mshC, L-cysteine:1D-myo-inositol 2-amino-2-deoxy-alpha-D-glucopyranoside ligase, Mycolicibacterium smegmatis [A0QZY0]

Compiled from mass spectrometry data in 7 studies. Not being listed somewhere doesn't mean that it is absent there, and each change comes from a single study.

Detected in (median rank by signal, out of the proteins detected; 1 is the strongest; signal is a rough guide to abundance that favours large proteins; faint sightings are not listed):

cultured cells	no. 530 of 3200 (6 studies, 370 to 1000)

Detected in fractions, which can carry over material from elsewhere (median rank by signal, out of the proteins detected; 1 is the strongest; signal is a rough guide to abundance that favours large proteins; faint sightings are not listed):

cultured cells, soluble fraction	no. 220 of 1600 (1 study)
cultured cells, ribosomes	no. 360 of 3100 (1 study)